Title: Mus musculus Mitochondrial ornithine transporter 1 (Slc25a15) [Q9WVD5]

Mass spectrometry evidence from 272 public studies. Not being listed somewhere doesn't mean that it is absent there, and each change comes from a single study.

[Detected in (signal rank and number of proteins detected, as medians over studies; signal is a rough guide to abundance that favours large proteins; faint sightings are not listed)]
- kidney tubules; rank 340 of 6100 (2 studies, 330 to 350)
- hepatocytes; rank 590 of 5300 (4 studies, 300 to 2100)
- liver; rank 580 of 4500 (95 studies, middle half 430 to 800)
- oocytes and preimplantation embryos; rank 490 of 2600 (1 study)
- metaphase II oocytes; rank 400 of 1600 (1 study)
- kidney; rank 800 of 5100 (27 studies, middle half 740 to 1100)
- 2-cell embryo; rank 480 of 1800 (2 studies, 300 to 660)
- small intestine epithelium; rank 750 of 4200 (2 studies, 600 to 900)
- germinal vesicle oocytes; rank 720 of 3800 (2 studies, 400 to 1000)
- 1-cell embryo; rank 560 of 2000 (2 studies, 350 to 770)
- MII oocytes; rank 810 of 3800 (4 studies, 470 to 1200)
- 4-cell embryo; rank 560 of 1700 (4 studies, 320 to 970)
- late 2-cell embryo; rank 980 of 5200 (2 studies, 830 to 1100)
- intestinal villus; rank 440 of 1000 (1 study)
- kidney cortex; rank 570 of 1700 (1 study)
- ileum; rank 1100 of 6100 (1 study)
- morula; rank 790 of 2400 (4 studies, 370 to 960)
- blastocyst; rank 900 of 3100 (4 studies, 470 to 1300)
- mini-oocytes; rank 1300 of 6000 (1 study)
- primary hepatocytes; rank 1200 of 4900 (2 studies, 800 to 1500)
- oocytes; rank 740 of 2000 (7 studies, 240 to 1900)
- 8-cell embryo; rank 720 of 1900 (4 studies, 270 to 920)
- late 1-cell embryo; rank 1200 of 5200 (2 studies, 1000 to 1400)
- liver-recruited macrophages; rank 1200 of 4600 (1 study)
- full-grown oocytes; rank 1000 of 3200 (2 studies)
- intestine; rank 1400 of 6000 (4 studies, 1000 to 2100)
- hematopoietic progenitor cells; rank 1500 of 6600 (1 study)
- gastric epithelial cells; rank 1400 of 4400 (1 study)
- jejunum; rank 1600 of 5400 (3 studies, 800 to 3400)
- spinal cord stem cell cultures; rank 1900 of 7700 (1 study)
- small intestine; rank 1800 of 6000 (2 studies, 1600 to 1900)
- intestinal organoids; rank 1600 of 4600 (3 studies, 1300 to 1600)
- pancreas; rank 2000 of 7400 (2 studies, 1100 to 3000)
- glomerulus; rank 1600 of 4200 (3 studies, 440 to 4200)
- MH22a cells; rank 2100 of 6300 (1 study)
- intestinal epithelial cells; rank 2200 of 7300 (1 study)
- MIN6 cells; rank 2500 of 8300 (1 study)
- muscle; rank 1800 of 3500 (1 study)
- cardiomyocytes; rank 2300 of 5800 (2 studies, 1700 to 3000)
- lung fibroblasts; rank 2700 of 7100 (1 study)
- cortical astrocytes; rank 2700 of 6500 (1 study)
- embryonic fibroblasts; rank 2900 of 7500 (4 studies, 1300 to 4700)
- Paneth cells; rank 2300 of 4600 (1 study)
- heart; rank 2500 of 4900 (9 studies, middle half 2200 to 3000)
- NSC-34 cells; rank 2900 of 6300 (1 study)
- Paneth cells (Mus musculus with Salmonella enterica); rank 2400 of 4600 (1 study)
- brown adipose tissue; rank 2600 of 5400 (4 studies, 1900 to 3900)
- soleus muscle; rank 2600 of 5000 (3 studies, 1800 to 2900)
- embryo; rank 2700 of 5400 (2 studies, 1700 to 3800)
- striatum; rank 3400 of 8300 (2 studies, 3000 to 3900)
- distal colon; rank 2900 of 6000 (1 study)
- proximal colon; rank 2900 of 5900 (1 study)
- liver sinusoidal endothelial cells; rank 3100 of 6500 (1 study)
- cortex; rank 3100 of 6700 (1 study)
- left ventricle; rank 2700 of 5000 (2 studies, 2500 to 3000)
- Neuro-2a cells; rank 3400 of 7200 (2 studies, 2500 to 4300)
- N9 microglia; rank 3300 of 6300 (1 study)
- embryonic stem cells; rank 3100 of 5500 (10 studies, middle half 2400 to 3400)
- glomeruli; rank 4100 of 9700 (1 study)
- colon epithelial cells; rank 3500 of 6800 (3 studies, 2800 to 4100)
- hippocampus; rank 3600 of 7300 (3 studies, 2600 to 3700)
- Hoxb8 progenitor cells; rank 2900 of 4800 (1 study)
- colon epithelium (Mus musculus with Citrobacter rodentium); rank 3500 of 6300 (1 study)
- brain; rank 3700 of 6900 (11 studies, middle half 3000 to 4100)
- pancreatic cancer organoids; rank 3200 of 5100 (1 study)
- microglia; rank 4000 of 7700 (2 studies, 3500 to 4500)
- BV-2 cells; rank 4100 of 8100 (1 study)
- kidney glomerulus; rank 4400 of 8800 (1 study)
- large intestine; rank 4000 of 7300 (1 study)
- gastruloids; rank 3400 of 5000 (1 study)
- activated B cells; rank 4300 of 7800 (2 studies, 3900 to 4700)
- adipose tissue; rank 4000 of 6500 (1 study)
- brain endothelial cells; rank 3900 of 6400 (2 studies, 3400 to 4500)
- CD8 T cells; rank 4200 of 7100 (2 studies, 3800 to 4600)
- lymph node T cells; rank 4200 of 7000 (1 study)
- hippocampal neurons; rank 4500 of 8000 (1 study)
- thalamus; rank 4700 of 8800 (1 study)
- fibroblasts; rank 4500 of 7900 (1 study)
- stomach; rank 4400 of 7700 (3 studies, 4400 to 5100)
- cerebral cortex; rank 4300 of 7200 (3 studies)
- spermatogonia; rank 4400 of 7300 (1 study)
- retina; rank 4300 of 6700 (2 studies, 4100 to 4400)
- cerebellum; rank 4200 of 6400 (2 studies, 4000 to 4500)
- E0771 cells; rank 4200 of 6000 (1 study)
- peritoneal macrophages; rank 4400 of 6800 (1 study)
- ML-1 cells; rank 4600 of 7000 (1 study)
- CD4+ T cells; rank 4700 of 7100 (1 study)
- colon; rank 5400 of 9400 (2 studies, 4900 to 5900)
- subcutaneous adipose tissue; rank 5300 of 8700 (1 study)
- anterior presomitic mesoderm; rank 5200 of 7500 (1 study)
- thymus; rank 5500 of 8000 (1 study)
- IMG microglial cells; rank 5600 of 8300 (1 study)
- visceral adipose tissue; rank 5800 of 8700 (1 study)
- blood progenitor cells; rank 5700 of 8300 (1 study)
- lung; rank 6000 of 9100 (3 studies, 2100 to 6100)

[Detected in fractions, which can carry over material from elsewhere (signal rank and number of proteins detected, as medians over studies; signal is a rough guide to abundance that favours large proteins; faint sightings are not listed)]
- liver, mitochondria; rank 240 of 1600 (7 studies, 160 to 490)
- liver, cytoplasm; rank 480 of 6600 (1 study)
- kidney, integral membranes; rank 280 of 1700 (1 study)
- intestine, integral membranes; rank 300 of 1900 (1 study)
- kidney, extracted fraction; rank 340 of 2300 (1 study)
- kidney, mitochondria; rank 330 of 1600 (1 study)
- kidney tubular epithelial cells, mitochondria; rank 330 of 1400 (1 study)
- liver, membranes; rank 600 of 3500 (1 study)
- primary hepatocytes, insoluble fraction; rank 490 of 2200 (1 study)
- intestinal organoids, mitochondria; rank 580 of 2700 (1 study)
- brown adipose tissue, mitochondria; rank 1100 of 4300 (1 study)
- bone marrow, membranes; rank 1900 of 8900 (1 study)
- liver, nuclear extract; rank 1700 of 6500 (1 study)
- striatum, synaptosomes; rank 2200 of 7800 (1 study)
- brain microvessels, microvascular fragments; rank 2500 of 9100 (1 study)

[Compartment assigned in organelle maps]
- mitochondrion; liver, E14TG2a cells

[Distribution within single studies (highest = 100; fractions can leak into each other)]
- liver mitochondria 100, kidney mitochondria 24, heart mitochondria 1, brown adipose tissue mitochondria 1
- liver 100, kidney 56, brain 13
- kidney 100, lung 1, thymus 1
- BV-2 cells 100, microglia 28, cultured microglia 13
- liver 100, kidney 45, brain 14
- liver 100, kidney 79, small intestine 38, large intestine 13, down to spleen 4

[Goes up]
- LPS and IL-4 (24 h) vs naive — CD19+ B cells sorted from lymph nodes of adult C57BL/6 mice — 1.7× (n=3)
- anti-CD40 + IL-4 (40 h) vs naive — B cells purified from lymph nodes of adult C57BL/6 mice — 4.7× (n=3)
- anti-IgM + anti-CD40 + IL-4 (40 h) vs naive — B cells purified from lymph nodes of adult C57BL/6 mice — 2.1× (n=3)
- anti-IgM + IL-4 (40 h) vs naive — B cells purified from lymph nodes of adult C57BL/6 mice — 2.5× (n=3)
- 4 weeks vs 1 week of age — brain of C57BL/6J mice — 2.1× (n=9)
- CD3/CD28 activation for 24 h vs non-stimulated, empty vector — primary CD4+ T cells from mice transduced with an empty vector — 1.6× (n=4)
- CYLD-deficient vs wild-type, day 3 of reprogramming — mouse embryonic fibroblasts and early iPSC colonies during reprogramming with Yamanaka factors — 1.7× (n=3)
- CYLD-deficient vs wild-type, day 4 of reprogramming — mouse embryonic fibroblasts and early iPSC colonies during reprogramming with Yamanaka factors — 1.9× (n=3)
- day 3 vs day 0 of reprogramming, wild-type — mouse embryonic fibroblasts and early iPSC colonies during reprogramming with Yamanaka factors — 1.9× (n=3)
- differentiated enterocyte-like state (Wnt inhibition with IWP-2) vs crypt-like state (Wnt stimulation with CHIR99021) — mini-gut organoids grown from mouse Lgr5+ intestinal stem cells in Matrigel — 4× (n=3)
- differentiated (Wnt inhibition, IWP-2) vs crypt-like (Wnt stimulation, CHIR99021) — mini-gut organoids grown in Matrigel from mouse Lgr5+ intestinal stem cells — 4× (n=3)
- 4 weeks vs 1 week of age — kidney of C57BL/6J mice — 3.7× (n=10)
- Slc6a6 (TauT) knockout vs wild type — Lin-negative leukemia stem cells sorted from spleens of leukemic mice — 1.5× (n=5)
- IMT vs vehicle, both on a high-fat diet — liver tissue of adult male C57BL/6N mice on a high-fat diet — 1.6× (n=3)
- IMT vs vehicle, both on a chow diet — ultrapure mitochondria isolated from liver of adult male C57BL/6N mice on a chow diet — 1.7× (n=3)
- 4 weeks vs 1 week of age — liver of C57BL/6J mice — 2.3× (n=10)
- liver-specific Lonp1 knockout vs wild type — liver of mice — 2.1× (n=3)
- p62 T352A knock-in vs p62 wild type, both with hepatocyte Atg7 knockout — cytoplasmic fraction of livers from 3-month-old C57BL/6 mice — 1.9×
- long-acting glucagon analogue vs vehicle, chow diet — liver of mice — 2.2× (n=4)
- long-acting glucagon analogue vs vehicle, wild type on high-fat diet — liver of mice — 2.5× (n=4)
- 450 mOsm/l medium vs 350 mOsm/l control, both at 37 °C — quiescent primary lung fibroblasts from mice, grown to confluence in culture — 1.4× (n=2)
- osmotic stress (sucrose 450 mosm/L, 24 h) vs control medium, both Bpgm knockdown — mouse embryonic fibroblast (MEF) cells — 2.5× (n=5)
- postnatal day 5 vs day 2 — oocytes isolated from mouse ovaries — 2.5× (n=6)
- postnatal day 15 vs day 10 — oocytes isolated from mouse ovaries — 2× (n=6)
- cold (5 °C) vs thermoneutral (30 °C), 3 weeks — subcutaneous white adipose tissue of male C57BL/6J mice — 1.7× (n=5)

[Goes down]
- rapamycin vs no rapamycin, both with anti-IgM + anti-CD40 + IL-4 — primary B cells from mouse lymph nodes, activated in culture — 3× (n=3)
- Compound 27 Elovl1 inhibitor (7 days) vs vehicle — membrane fraction of bone marrow cells from INR leukemic mice co-cultured with bone marrow endothelial cells — 1.7× (n=3)
- wild-type C. rodentium-attached cells (6 dpi) vs uninfected — EpCAM+ colonic epithelial cells sorted from distal colon of C57BL/6 mice — 1.5× (n=3)
- treated vs untreated — distal colon of mice — 1.6× (n=8)
- Hpb infection (day 14) vs naive, in control mice — duodenum of adult MCPT5WT x ST2f/f littermate control mice — 1.8× (n=4)
- Hpb infection (day 14) vs naive, in mast cell ST2 cKO mice — duodenum of adult MCPT5Cre x ST2f/f mast cell ST2 conditional knockout mice — 1.8× (n=4)
- 72 h of epiblast-like cell induction vs untreated — mouse embryonic stem cells (E14TG2a) differentiated towards epiblast-like cells — 1.8× (n=4)
- serum/LIF steady state vs 2iL ground state — mouse E14Tg2a embryonic stem cells — 2.4× (n=3)
- 72 h vs 0 h — mouse embryonic stem cell-derived gastruloids — 1.6× (n=3)
- unilateral ureteral obstruction vs sham operation — kidney of adult mice — 16× (n=5)
- liver-specific Uox knockout vs control — kidney of mice with hepatocyte-specific Uox deletion and control mice — 1.5× (n=6)
- DEN-induced tumor vs nontumor tissue of DEN-treated mice — mitochondria isolated from liver of adult C3H/HeJ mice — 1.8× (n=9)
- Apc/Smad4 intestinal cancer cachexia vs wild-type littermates, females — liver of C57BL/6N-background mice — 1.5× (n=2)
- Apc/Smad4 intestinal cancer cachexia vs wild-type littermates, males — liver of C57BL/6N-background mice — 1.4× (n=2)
- MYC-driven hepatocellular carcinoma (MYC on) vs normal liver (MYC off) — liver of LAP-tTA/tetO-MYC mice — 2.1× (n=9)
- NRF1 knockout vs control — liver of adult C57BL/6 mice — 2.2× (n=12)
- advanced NASH (fibrotic) vs normal — liver of mice — 1.8× (n=8)
- hepatocyte-specific Atg7 knockout vs control — cytoplasmic fraction of livers from 3-month-old C57BL/6 mice — 1.9×
- hepatocyte Atg7 knockout with p62 S351A vs control — cytoplasmic fraction of livers from 3-month-old C57BL/6 mice — 2.1×
- Pkp2 conditional knockout vs control — right ventricle of mice — 1.3× (n=5)

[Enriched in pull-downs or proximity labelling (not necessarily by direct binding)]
- photocatalyst CAT-S labeling vs no-catalyst control — streptavidin pull-downs of mitochondrial proximity-labeled proteins from dissociated kidney cells of healthy C57BL/6 mice — 4.5× (n=3)

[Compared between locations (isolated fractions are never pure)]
- MoVes vs small EVs — extracellular vesicles from mouse 4T1 breast cancer cells — quantified only in MoVes (n=3)
- dorsal spinal cord vs dorsal root ganglia — Mus musculus — 3.3× higher (n=6)
- villi vs crypts, both pair-fed — Mus musculus — 2× higher (n=7)
- kidney vs liver — Mus musculus mitochondria — 4.1× lower (n=5)
- kidney vs brain — Mus musculus — 4.4× higher (n=2)
- kidney vs brain — Mus musculus — 3.3× higher (n=2)
- kidney vs liver, ZT4 — Mus musculus nuclear extract — 4.3× lower (n=3)
- kidney vs liver, ZT7 — Mus musculus nuclear extract — 3.5× lower (n=3)
- liver vs heart — Mus musculus mitochondria — 74× higher (n=5)
- liver vs brain — Mus musculus — 8× higher (n=2)
- liver vs brain — Mus musculus — 7.3× higher (n=2)
- lung vs kidney — Mus musculus — 230× lower (n=3)
- lung vs liver — Mus musculus membranes — quantified only in Liver untreated (n=3)
- lung vs liver, ZT7 — Mus musculus nuclear extract — quantified only in Liver ZT7 (n=3)
- nucleus vs whole cell input — mouse neural stem cells — 1.7× higher (n=4)